Cer 18:0;O/16:0

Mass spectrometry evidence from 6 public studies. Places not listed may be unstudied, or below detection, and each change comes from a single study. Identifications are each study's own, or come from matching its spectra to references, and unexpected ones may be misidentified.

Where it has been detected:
liver (Homo sapiens) [1 study]
blood plasma (Homo sapiens) [1 study]
urine (Homo sapiens) [1 study]
subcutaneous adipose tissue (Homo sapiens) [1 study]
visceral adipose tissue (Homo sapiens) [1 study]
bone (Homo sapiens) [1 study]
aortic valve (Homo sapiens) [1 study]
MIA PaCa-2 cells (Homo sapiens) [1 study]
CD8+ T cells (Mus musculus) [1 study]

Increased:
tricuspid aortic valve tissue from female patients with fibro-calcific aortic valve disease | fibrotic vs mildly diseased section | 2.8x (n=6)
tricuspid aortic valve tissue from female patients with fibro-calcific aortic valve disease | calcific vs mildly diseased section | 6.2x (n=6)
tricuspid aortic valve tissue from male patients with fibro-calcific aortic valve disease | calcific vs mildly diseased section | 7.9x (n=8)
bicuspid aortic valve tissue from female patients with fibro-calcific aortic valve disease | calcific vs mildly diseased section | 15x (n=4)
bicuspid aortic valve tissue from male patients with fibro-calcific aortic valve disease | calcific vs mildly diseased section | 5x (n=4)

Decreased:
activated OT-I CD8+ T cells from mice expanded in culture | phosphoethanolamine (1 day) vs control medium | 1.8x (n=5)
activated OT-I CD8+ T cells from mice expanded in culture | phosphoethanolamine (3 days) vs control medium | 3.4x (n=5)
activated OT-I CD8+ T cells from mice expanded in culture | phosphoethanolamine (5 days) vs control medium | 2.7x (n=5)